RPP2B (Large ribosomal subunit protein P2y) in Arabidopsis thaliana

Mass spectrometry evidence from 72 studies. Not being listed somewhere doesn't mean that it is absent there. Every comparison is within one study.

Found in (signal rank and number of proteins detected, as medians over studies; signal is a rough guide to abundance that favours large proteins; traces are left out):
mature pollen	no. 63 of 3700 (1 study)
cultured cells	no. 160 of 3500 (3 studies, 46 to 850)
dry seed	no. 210 of 2800 (1 study)
embryo	no. 190 of 1900 (1 study)
root	no. 340 of 4800 (7 studies, 110 to 2900)
seedling	no. 380 of 3800 (20 studies, middle half 140 to 800)
whole plant	no. 440 of 4600 (5 studies, 120 to 2300)
seed	no. 450 of 4600 (2 studies, 200 to 700)
leaf	no. 350 of 2600 (13 studies, middle half 270 to 880)
leaf epidermis	no. 520 of 3700 (1 study)
rosette	no. 490 of 3100 (4 studies, 280 to 720)
leaf epidermis (Arabidopsis thaliana with Fusarium graminearum)	no. 660 of 3600 (1 study)
shoot	no. 760 of 4100 (6 studies, 200 to 2300)
seedling (Arabidopsis thaliana with Actinacidiphila cocklensis)	no. 890 of 2400 (1 study)
leaf trichomes	no. 600 of 940 (1 study)
seedling (Arabidopsis thaliana with Actinacidiphila bryophytorum)	no. 1100 of 2400 (1 study)
cell suspension culture	no. 3000 of 4800 (1 study)

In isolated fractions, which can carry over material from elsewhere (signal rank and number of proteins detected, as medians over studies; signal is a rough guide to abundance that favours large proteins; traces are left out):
hypocotyl, membranes	no. 22 of 910 (1 study)
seedling, heat-stable proteome	no. 24 of 650 (1 study)
leaf, membranes	no. 100 of 2000 (2 studies, 54 to 150)
germinating seed, heat-stable proteome	no. 50 of 490 (1 study)
seed, monosomes	no. 250 of 6300 (1 study)
hypocotyl, cytosol	no. 190 of 2900 (1 study)
cultured cells, clathrin-coated vesicles	no. 200 of 3400 (1 study)
leaf, cell wall	no. 270 of 2300 (1 study)
leaf, ammonium sulfate fraction	no. 290 of 1300 (1 study)
root, plasma membrane	no. 620 of 4800 (1 study)
shoot, thylakoids	no. 670 of 2600 (1 study)
chloroplasts	no. 800 of 3700 (1 study)

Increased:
phosphate vs phosphate-starved, in Arabidopsis thaliana suspension cell cultures: 1.9x (n=4)
48 h phosphate resupply vs continued phosphate starvation, in roots of Arabidopsis thaliana seedlings: 1.7x (n=4)
48 h phosphate resupply vs continued phosphate starvation, in shoots of Arabidopsis thaliana seedlings: 3.7x (n=4)

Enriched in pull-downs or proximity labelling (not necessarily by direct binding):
SPL-GFP anti-GFP pull-down vs input, in anti-GFP pull-downs from nuclear extracts of induced inflorescences of Arabidopsis thaliana pSPL:SPL-GFP pAP1:AP1-GR ap1 cal plants at 9 days after induction vs nuclear extracts of induced inflorescences of Arabidopsis thaliana pSPL:SPL-GFP pAP1:AP1-GR ap1 cal plants at 9 days after induction: 6.1x (n=4)
SWI3D-YFP pull-down vs YFP-only control, in anti-GFP pull-downs from three-week-old Arabidopsis thaliana plants: 2.1x (n=3)
ACINUS-VENUS-TurboID pull-down vs YFP-TurboID control pull-down, in anti-GFP pull-downs from total extracts of 10-day-old Arabidopsis thaliana seedlings: 2.2x (n=3)
TurboID-ROP6 pull-down vs TurboID-YFP alone, both IAA-treated, in streptavidin pull-downs from 7-day-old Arabidopsis thaliana seedlings expressing TurboID-Venus-ROP6 vs streptavidin pull-downs from 7-day-old Arabidopsis thaliana seedlings expressing TurboID-YFP: 5.2x (n=3)